Complex lipids in blood plasma of adult wild-type C57BL/6N mice by reversed-phase LC-MS (positive mode)

Plasma from adult male and female wild-type C57BL/6N mice, used as controls in a knockout phenotyping programme, was extracted for lipids. These were separated by reversed-phase liquid chromatography and detected by electrospray mass spectrometry in positive ion mode, which favours choline-containing phospholipids, triglycerides and cholesteryl esters.

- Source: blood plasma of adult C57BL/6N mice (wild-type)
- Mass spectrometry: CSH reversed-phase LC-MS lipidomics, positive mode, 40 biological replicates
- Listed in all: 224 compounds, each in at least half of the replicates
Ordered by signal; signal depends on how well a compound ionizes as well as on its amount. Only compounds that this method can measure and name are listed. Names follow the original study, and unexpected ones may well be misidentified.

name,found in
PC 34:2,40/40
PC 36:2,40/40
PC 36:4,40/40
PC 16:0_22:6,40/40
PC 18:0_20:4,40/40
LPC 18:2,40/40
PC 34:1,40/40
TG 16:1_18:1_18:1,40/40
TG 16:0_18:2_18:2,40/40
PC 36:3,40/40
CE 20:4,40/40
TG 18:0_18:2_18:3,40/40
TG 16:0_18:0_18:2,40/40
CE 18:2,40/40
LPC 20:4,40/40
TG 16:1_18:0_20:3,40/40
PC 38:5,40/40
PC 18:2_18:2,40/40
LPC 18:1,40/40
TG 16:0_18:1_18:3,40/40
PC 40:7,40/40
TG 16:0_18:0_18:3,40/40
TG 16:0_16:0_18:2,40/40
TG 18:1_18:2_18:3,40/40
CE 22:6,40/40
LPC 16:0,40/40
PC 16:0/18:2,40/40
TG 18:0_18:1_18:2,40/40
TG 16:0_18:1_20:4,40/40
LPC 22:6,40/40
PC 36:1,40/40
PC 38:3,40/40
LPC 18:0,40/40
TG 16:0_18:0_20:4,40/40
TG 16:0_16:1_18:2,40/40
TG 16:0_16:0_18:1,40/40
SM 34:1;O2,40/40
TG 16:0_18:2_18:3,40/40
TG 16:0_18:0_20:3,40/40
TG 16:0_16:0_18:3,40/40
TG 16:0_18:1_22:6,40/40
TG 16:0_18:2_22:6,40/40
PC 34:3,40/40
PC 35:2,40/40
PC 38:7,40/40
TG 16:0_18:1_22:5,40/40
Cholesterol,40/40
TG 16:1_18:1_22:6,40/40
PC 16:0_16:1,40/40
TG 16:0_16:1_20:4,40/40
TG 16:0_16:0_18:0,40/40
TG 18:2_18:2_18:3,40/40
LPC 20:3,40/40
SM 42:2;O2,40/40
PC 40:5,40/40
PC 37:2,40/40
TG 16:0_18:2_22:5,40/40
PC 16:0_20:5,40/40
TG 18:1_18:2_22:6,40/40
TG 18:1_18:2_20:1,40/40
TG 18:1_18:2_20:2,40/40
TG 18:2_18:2_22:5,40/40
TG 18:0_18:2_20:4,40/40
LPC 16:1,40/40
PC 34:0,40/40
TG 18:2_18:3_20:3,40/40
TG 18:0_18:1_18:1,40/40
PC 38:2,40/40
TG 16:0_18:0_18:0,40/40
TG 14:0_16:0_18:1,40/40
TG 18:1_18:1_22:6,40/40
PC 35:3,40/40
TG 16:1_20:4_22:5,40/40
LPC 20:0,40/40
PC 20:4_20:4,40/40
SM 40:1;O2,40/40
PC 37:4,40/40
SM 36:2;O2,40/40
PC 33:2,40/40
TG 14:0_16:0_20:4,40/40
PC 16:0/16:0,40/40
TG 18:0_18:0_20:4,40/40
SM 34:2;O2,40/40
TG 18:2_18:2_22:6,40/40
TG 16:0_18:0_18:1,40/40
Zymosterol,40/40
TG 14:0_18:2_18:2,40/40
SM 18:1;O2/24:1,40/40
CE 20:3,40/40
PC 39:6,40/40
TG 18:0_18:2_22:6,40/40
TG 14:0_16:0_18:2,40/40
TG 18:2_20:4_22:6,40/40
TG 15:0_18:1_18:2,40/40
TG 18:1_18:1_22:5,40/40
TG 14:0_20:0_22:3,40/40
TG 16:1_18:2_22:6,40/40
CE 20:5,40/40
TG 18:1_18:1_20:1,40/40
TG 17:1_18:1_18:2,40/40
LPC 18:3,40/40
SM 42:1;O2,40/40
PC 18:0_22:6,40/40
PC 32:2,40/40
LPC 19:0,40/40
LPC 20:1,40/40
TG 18:0_18:1_20:4,40/40
SM 36:1;O2,40/40
PC 33:1,40/40
TG 16:0_16:1_20:5,40/40
TG 17:0_18:1_18:2,40/40
PE 38:4,40/40
TG 16:0_20:4_20:5,40/40
TG 18:2_18:3_22:6,40/40
TG 18:2_20:4_22:5,40/40
TG 16:0_17:0_20:4,40/40
TG 16:0_17:0_18:2,40/40
CE 18:1,40/40
LPC 20:2,40/40
PC 35:1,40/40
PC 36:6,40/40
TG 18:2_18:3_18:3,40/40
LPC 15:0,40/40
PE 36:2,40/40
SM 40:2;O2,40/40
TG 18:1_20:4_22:6,40/40
TG 16:1_18:2_18:3,40/40
SM 33:1;O2,40/40
PC 37:3,40/40
TG 16:0_17:2_18:2,40/40
LPE 18:2,40/40
PE 16:0_20:4,40/40
SM 34:0;O2,40/40
Acetylcarnitine,40/40
LPE 16:0,40/40
LPC 14:0,40/40
SM 41:1;O2,40/40
SM 18:1;O2/22:0,40/40
LPE 20:4,40/40
LPC 22:5,40/40
CAR 18:1,40/40
TG 15:0_16:0_20:4,40/40
PC O-32:0,40/40
PC 40:4,40/40
LPE 18:0,40/40
CE 18:3,40/40
CE 22:2,40/40
CE 22:4,40/40
PE 34:2,40/40
PC 35:4,40/40
PE 18:0_22:6,40/40
TG 16:0_18:1_22:1,40/40
TG 17:1_18:2_18:2,40/40
CAR 18:2,40/40
TG 17:0_18:1_18:1,40/40
TG 18:1_18:2_22:3,40/40
LPC 24:0,40/40
TG 18:2_20:5_22:6,40/40
TG 16:0_18:3_20:5,40/40
LPC 22:0,40/40
TG 18:0_18:0_18:1,40/40
TG 18:1_20:1_20:4,40/40
TG 18:1_18:2_22:1,40/40
TG 15:0_16:0_18:2,40/40
TG 18:2_18:2_22:0,40/40
TG 18:1_18:2_22:0,40/40
PC 42:6,40/40
SM 18:1;O2/18:0,40/40
PE 18:2_18:2,40/40
PC 34:4,40/40
TG 14:0_16:0_20:5,40/40
LPC 17:1,40/40
CE 22:5,40/40
SM 38:1;O2,40/40
TG 18:1_18:2_22:2,40/40
PE 18:1_18:2,40/40
DG 16:0_18:1,40/40
TG 16:0_18:0_20:0,40/40
TG 18:1_18:2_19:1,40/40
SM 41:2;O2,40/40
LPE 18:1,40/40
Cer 18:1;O2/24:0,40/40
Cer 18:1;O2/24:1,40/40
PC 18:3_18:3,40/40
TG 18:1_18:2_19:0,40/40
LPC O-18:0,40/40
TG 15:0_16:0_18:1,40/40
TG 14:0_18:2_18:3,40/40
TG 18:2_18:3_20:5,40/40
TG 16:0_22:6_22:6,40/40
LPC 22:4,40/40
PE 18:1_18:1,40/40
SM 32:1;O2,40/40
TG 18:0_18:2_22:0,39/40
TG 16:0_17:0_18:1,40/40
Cer 40:1;O2,40/40
SM 38:2;O2,40/40
SM 39:1;O2,40/40
LPC 22:1,40/40
TG 16:0_18:1_22:0,38/40
PC 16:0/18:1,40/40
TG 18:2_20:1_22:0,36/40
TG 15:0_18:2_18:3,39/40
DG 18:2_18:3,40/40
TG 15:0_16:1_18:2,39/40
TG 16:1_18:2_18:4,40/40
TG 17:0_18:1_20:1,39/40
CAR 20:4,40/40
TG 18:1_20:1_22:0,38/40
CAR 14:1,40/40
CE 16:1,39/40
PC O-36:3,40/40
TG 18:0_18:1_22:0,37/40
CE 20:2,40/40
TG 16:0_18:0_22:0,40/40
TG 17:0_18:0_18:1,36/40
CE 24:1,21/40
TG 18:2_22:0_22:0,27/40
TG 16:0_17:0_18:0,33/40
TG 18:0_18:0_22:0,35/40
TG 18:1_20:0_22:0,24/40
TG 15:2_16:0_18:2,25/40
SM 32:2;O2,28/40
CAR 8:1,40/40

Phosphatidylcholines dominate, led by PC 34:2 and PC 36:2, with lysophosphatidylcholines such as LPC 18:2 and many triglyceride species close behind, consistent with lipoprotein-borne lipids. Cholesteryl esters of arachidonic and linoleic acid are prominent, as expected from plasma cholesterol esterification. Response in positive mode differs strongly between lipid classes, so ranks are best compared within a class.